# Glycylpeptide N-tetradecanoyltransferase (NMT), Plasmodium falciparum [Q8ILW6]

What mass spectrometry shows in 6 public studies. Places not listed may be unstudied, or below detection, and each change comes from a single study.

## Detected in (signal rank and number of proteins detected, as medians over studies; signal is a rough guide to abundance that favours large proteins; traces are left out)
- ookinetes	#380 of 1400 (1 study)
- cultured cells	#920 of 3800 (2 studies, 790 to 1100)
- asexual blood stage (Plasmodium falciparum with Homo sapiens)	#1200 of 5900 (1 study)
- stage V gametocytes	#780 of 2300 (1 study)
- gametocytes	#1100 of 3300 (2 studies, 1000 to 1300)